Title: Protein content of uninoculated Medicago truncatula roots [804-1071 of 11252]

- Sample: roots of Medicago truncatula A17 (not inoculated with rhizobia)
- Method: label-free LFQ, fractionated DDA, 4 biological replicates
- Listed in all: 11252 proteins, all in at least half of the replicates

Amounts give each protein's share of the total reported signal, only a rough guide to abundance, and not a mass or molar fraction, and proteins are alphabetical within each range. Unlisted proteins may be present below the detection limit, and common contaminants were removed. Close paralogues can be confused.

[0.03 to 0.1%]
gene or accession,name
11425490,Ammonium transporter
11434910,Branched-chain-amino-acid aminotransferase
11440331,26S proteasome non-ATPase regulatory subunit-like protein
25481056,Glycosyltransferase
25494521,Pathogenesis-related thaumatin family protein
G7I4J0,"Putative aminoacyltransferase, E1 ubiquitin-activating enzyme"
MTR_4g071130,Coatomer subunit alpha
MTR_5g058430,N-acyl-L-amino-acid amidohydrolase

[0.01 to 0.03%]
gene or accession,description
11405640,Putative threonine--tRNA ligase
11405773,Hydroxyacylglutathione hydrolase
11405937,Lissencephaly type-1-like homology motif
11406014,ATP synthase G subunit family protein
11407385,Putative transcription regulator SWI/SNF-BAF60b family
11407510,Glutamyl-tRNA synthetase
11407914,Cysteine proteinase inhibitor
11407964,"Putative initiation factor eIF-4 gamma, MA3"
11408201,Eukaryotic translation initiation factor 3 subunit F
11408591,"Transmembrane protein, putative"
11409694,Eukaryotic translation initiation factor
11409803,Phosphate-responsive 1 family protein
11409873,Glycosyltransferase
11410239,"Putative small GTPase superfamily, ARF/SAR type, P-loop containing nucleoside triphosphate hydrolase"
11410363,Biotin/lipoyl attachment domain protein
11410784,1-aminocyclopropane-1-carboxylate oxidase-like protein
11410980,60S ribosomal protein L13
11411049,Fumarylacetoacetase
11411098,Proliferation-associated 2G4-like protein
11411314,26S proteasome regulatory particle non-ATPase subunit 8
11411381,Alpha-soluble NSF attachment protein
11411851,3-oxoacyl-(Acyl carrier) synthase II
11412641,Elongation factor Tu
11413175,2-hydroxyisoflavanone dehydratase
11414214,Beta-galactosidase
11414398,Pyruvate dehydrogenase E1 component subunit alpha
11415278,Glycine cleavage system P protein
11416176,Lipid transfer protein
11416438,"Putative small GTPase superfamily, P-loop containing nucleoside triphosphate hydrolase"
11416675,Calreticulin
11418454,5-methylthioadenosine/S-adenosylhomocysteine nucleosidase
11418586,Glutamine--tRNA ligase
11418737,LRR receptor-like kinase
11419132,"Anthranilate N-hydroxycinnamoyl/benzoyltransferase, putative"
11419222,Thioredoxin
11419944,3-phosphoshikimate 1-carboxyvinyltransferase
11420057,Putative nucleotide-binding alpha-beta plait domain-containing protein
11420971,Coatomer subunit delta
11421531,Adenine nucleotide alpha hydrolase superfamily protein
11421535,"Putative translocon-associated protein (TRAP), alpha subunit"
11421635,Calmodulin-domain kinase CDPK protein
11422620,Transmembrane 9 superfamily member
11422976,Phosphoglucomutase/phosphomannomutase family protein
11423138,Glycolipid transfer protein (GLTP) family protein
11424030,Putative vesicle-associated membrane-protein-associated protein
11425201,Actin-97
11425298,Coproporphyrinogen III oxidase
11425639,Importin subunit alpha
11426055,Acyl carrier protein
11426406,Protein disulfide-isomerase
11426814,"Cytochrome C oxidase, subunit VIb family protein"
11427023,Glucose-6-phosphate 1-dehydrogenase
11427412,Adenine nucleotide alpha hydrolase superfamily protein
11428803,"Chaperone ClpB, putative"
11429162,EF hand calcium-binding family protein
11429401,Serine hydroxymethyltransferase
11429581,Protein transporter Sec23-like protein
11429932,Eukaryotic translation initiation factor 3 subunit B
11429997,"LBP/BPI/CETP family, carboxy-terminal domain protein"
11431333,Peptidyl-prolyl cis-trans isomerase
11432427,Ferredoxin-like protein
11432664,3-demethylubiquinone-9 3-methyltransferase domain protein
11432759,Major sperm protein
11433061,Heat shock 70 kDa protein
11433283,"Putative WPP domain, leucine-rich repeat domain, L domain-containing protein"
11434133,DEAD-box ATP-dependent RNA helicase-like protein
11434558,Protein disulfide isomerase-like protein
11434572,"Putative major facilitator, sugar transporter, major facilitator superfamily"
11434641,Histone H2A
11434684,MD-like lipid recognition domain protein/ML domain protein
11435056,Mitochondrial import inner membrane translocase subunit
11435067,DEK domain chromatin associated protein
11435528,Chromosome region maintenance protein 1/exportin
11435782,Eukaryotic translation initiation factor iso4G
11435874,Methyltransferase
11435919,NADH-cytochrome b5 reductase
11436147,Basic blue-like protein
11436153,Protein transporter
11436358,Protein disulfide isomerase-like protein
11436484,Proteasome subunit beta
11436552,Glucose-1-phosphate adenylyltransferase
11436555,Bacterial long-chain fatty acid CoA synthetase
11437730,NADH-cytochrome b5 reductase
11437741,Aldehyde dehydrogenase family 7 member A1
11438455,ATP-dependent Clp protease ATP-binding subunit
11439324,"Transmembrane protein, putative"
11440387,Nodulin-like protein
11440584,Actin filament bundling protein P-115-ABP
11440778,Importin subunit alpha
11441226,"Methionine-tRNA ligase, putative"
11442815,Calcium-dependent lipid-binding (CaLB domain) family protein
11443413,NAD(P)-binding rossmann-fold protein
11443840,"Polygalacturonase-inhibiting protein, putative"
11443893,Quinone-oxidoreductase-like protein
11443938,Putative purine-rich element binding protein family
11444325,Proteasome subunit alpha type
11445143,30S ribosomal protein S9P
11445289,Citrate synthase
11445901,Pyrophosphate--fructose 6-phosphate 1-phosphotransferase subunit beta
11446065,"Nucleic acid-binding, OB-fold-like protein"
11446570,NADP-dependent D-sorbitol-6-phosphate dehydrogenase
11446689,40S ribosomal protein S11-1
11446923,Malic enzyme
25479657,"Succinate dehydrogenase [ubiquinone] iron-sulfur subunit, mitochondrial"
25479953,DUF642 family protein
25480092,Narbonin-like 2S protein
25480527,Proteasome subunit alpha type
25481947,Aspartate aminotransferase
25482594,Pollen protein Ole E I-like protein
25483112,Putative NADP-dependent oxidoreductase domain-containing protein
25483851,GDSL-like lipase/acylhydrolase
25484761,"Glutathione S-transferase, amino-terminal domain protein"
25485063,NAD(P)-binding rossmann-fold protein
25485590,Proteasome subunit alpha type
25485597,Mitochondrial pyruvate carrier
25485606,"NADH-ubiquinone oxidoreductase B18 subunit, putative"
25486103,Extracellular dermal glycoprotein
25486116,Peroxiredoxin
25486536,GroES chaperonin
25487043,"Glutathione S-transferase, amino-terminal domain protein"
25487158,Caffeic acid O-methyltransferase
25487884,Mitochondrial inner membrane translocase subunit Tim17/Tim22/Tim23/peroxisomal protein PMP24
25488599,CXE carboxylesterase
25488848,Nucleosome/chromatin assembly factor group protein
25488866,Tyrosine kinase family protein
25488952,Perchloric acid soluble translation inhibitor-like protein
25489031,Putative transcription factor WD40-like family
25489111,"Leucyl-tRNA synthetase, putative"
25489145,Putative gamma class glutathione transferase EF1Bgamma3
25489412,Acetyl-CoA carboxylase
25489552,Putative succinate dehydrogenase (Quinone)
25489712,UDP-sugar pyrophosphorylase 1
25489941,Subtilisin-like serine protease
25490098,Eukaryotic translation initiation factor 3 subunit L
25490151,ATP-dependent 6-phosphofructokinase
25490724,Fasciclin-like arabinogalactan protein
25491367,2-oxoglutarate-dependent dioxygenase
25491434,Dirigent protein
25491494,Uncharacterized protein
25492545,RAB GTPase-like protein A1D
25492724,Dolichyl-diphosphooligosaccharide--protein glycosyltransferase 48 kDa subunit
25492969,Dual specificity kinase splA-like protein
25493004,Carboxypeptidase
25493282,Beta-hydroxyacyl-ACP dehydratase
25493355,Reticuline oxidase-like protein
25493584,Sucrose nonfermenting 1(SNF1)-related kinase
25493641,"3,5-epimerase/4-reductase"
25493795,Hipl2 protein
25493803,Plasma membrane ATPase
25493896,Uncharacterized protein
25494454,Glycosyltransferase
25495233,Putative carboxylesterase
25495641,"Putative major facilitator, sugar transporter, major facilitator superfamily"
25495709,"Putative amino acid transporter, transmembrane domain-containing protein"
25495758,Proteasome subunit alpha type
25496201,"Oxidoreductase family, NAD-binding rossmann fold protein"
25496287,Putative ribosomal protein S13
25496384,C2 domain protein
25496771,Elongation factor Tu (EF-Tu) GTP-binding family protein
25496859,Protein phosphatase PP2A regulatory subunit A
25497206,"Gibberellin receptor GID1, putative"
25498181,Enoyl-acyl-carrier reductase
25498764,Calmodulin-domain kinase CDPK protein
25498855,Alpha-galactosidase
25499344,Putative triose-phosphate isomerase
25499611,Pectinesterase
25499615,Sucrose synthase
25500268,40S ribosomal protein S8
25500380,Putative vacuolar protein sorting protein 26 related protein
25500766,Glyoxylate/succinic semialdehyde reductase
25501404,UDP-glucosyltransferase family protein
25501556,Pinoresinol-lariciresinol reductase-like protein
25501689,60S ribosomal protein L38A
25501769,"Amidase C869.01-like protein, putative"
25502506,Plastocyanin-like domain protein
A0A072TV40,Myosin heavy chain-like protein
A0A072U7X0,Ribosomal protein L15
A0A072UFI2,"GDP-D-mannose-3,5-epimerase"
A0A072UK26,"Nutrient reservoir protein, putative"
A0A072UM25,Argonaute protein 1A
A0A072UZ53,Betaine aldehyde dehydrogenase
A0A072V5A8,Polyadenylate-binding protein RBP47B
A0A072V710,"Glucan endo-1,3-beta-glucosidase"
A0A072V9M3,Elongation factor 1-beta
A0A072VBZ7,Putative Two pore calcium channel protein
A0A072VDQ5,Coatomer subunit beta
A0A072VJB4,Calcium-binding EF-hand protein
A0A072VQU1,"1,2-dihydroxy-3-keto-5-methylthiopentene dioxygenase"
accD,Acetyl-coenzyme A carboxylase carboxyl transferase subunit beta
Ann1,Annexin
B7FGY0,Cytochrome b5-like heme/steroid-binding domain protein
B7FHL7,Aldo/keto reductase family oxidoreductase
B7FIM0,Caffeic acid O-methyltransferase
CAD1,Cinnamyl alcohol dehydrogenase 1
CP,Pro-cathepsin H
G7I5D0,High affinity inorganic phosphate transporter
G7I8P9,Putative translationally controlled tumor protein
G7IEX3,"Putative EGF-like calcium-binding domain, PA domain, complement Clr-like EGF"
G7II91,"NADH-ubiquinone oxidoreductase 24 kDa subunit, putative"
G7IMZ7,Lysine--tRNA ligase
G7INW2,Phosphatase 2C family protein
G7IQT0,Glyceraldehyde-3-phosphate dehydrogenase
G7IRG5,DnaJ-class molecular chaperone
G7IYW1,"Putative orotate phosphoribosyltransferase, Orotidine-5-phosphate decarboxylase"
G7J0S0,Gamma interferon inducible lysosomal thiol reductase
G7J4B5,Inositol-3-phosphate synthase
G7J6M6,Ubiquitin carboxyl-terminal hydrolase-like protein
G7JD57,diacylglycerol kinase
G7JHR0,Acyl-coenzyme A oxidase
G7JJX3,V-type proton ATPase proteolipid subunit
G7JK70,Acytochrome-C oxidase/electron carrier protein
G7JNZ5,Mevalonate/galactokinase family protein
G7K1D3,Carbonic anhydrase
G7KBZ4,"Putative SGS domain, HSP20-like chaperone, acetyltransferase A, auxiliary subunit"
G7KC21,Major intrinsic protein (MIP) family transporter
G7KHM7,Putative universal stress protein A
G7KNB7,Pantothenate kinase
G7KSW7,60S ribosomal protein L30
G7L5Y6,Putative RAB6-interacting golgin
G7LDG5,Malic enzyme
GBP1,Beta-glucan-binding protein 1
I3SQE3,Peroxiredoxin
I3SZA0,"Histone deacetylase 2a, putative"
I3TAF1,60S ribosomal L28-like protein
I3TAS1,Glutathione reductase
MTR_0025s0060,Tripeptidyl peptidase II
MTR_0078s0190,Glycosyltransferase
MTR_0199s0040,60S ribosomal protein L37a-2
MTR_0212s0080,NADH dehydrogenase [ubiquinone] iron-sulfur protein
MTR_1g033100,Pollen protein Ole E I-like protein
MTR_1g088760,Heat shock factor-binding protein
MTR_2g005610,Eukaryotic translation initiation factor 3 subunit C
MTR_2g008070,Cytochrome B-c1 complex subunit 6
MTR_2g073240,Rhamnose biosynthetic-like enzyme
MTR_2g085045,Acytochrome-C oxidase/electron carrier protein
MTR_3g055120,Phytohormone-binding protein
MTR_3g062590,LRR receptor-like kinase
MTR_3g077640,Plastid phosphate translocator
MTR_3g078700,L-ascorbate oxidase
MTR_3g093810,"Ubiquinol-cytochrome C reductase complex 6.7 kDa protein, putative"
MTR_4g061130,Mitogen-activated protein kinase
MTR_4g063080,ATP synthase 6 kDa subunit
MTR_4g086400,Alcohol dehydrogenase zinc-binding domain protein
MTR_4g087520,O-acetylserine (Thiol) lyase
MTR_4g090620,3-dehydroquinate dehydratase/shikimate dehydrogenase
MTR_4g094208,Protein phosphatase 2C-like protein
MTR_4g123670,Armadillo/beta-catenin-like repeat protein
MTR_5g075690,"Cytochrome B-c1 complex, subunit 8"
MTR_6g060570,Phosphopyruvate hydratase
MTR_7g065640,"Glutathione S-transferase, amino-terminal domain protein"
MTR_7g079490,"Alpha-1,4-glucan-protein synthase (UDP-forming)"
MTR_7g081660,Nuclear RNA-binding-like protein
MTR_7g084850,Acetate-CoA ligase
MTR_7g092730,"Leucine-rich repeat, plant specific"
MTR_7g100110,Endoplasmic reticulum
MTR_8g010570,NADH dehydrogenase [ubiquinone] iron-sulfur protein
MTR_8g089342,Cationic amino acid transporter
MTR_8g091910,60S ribosomal L6-like protein
MTR_8g098350,Glutamate--cysteine ligase
Q71JC5,Calmodulin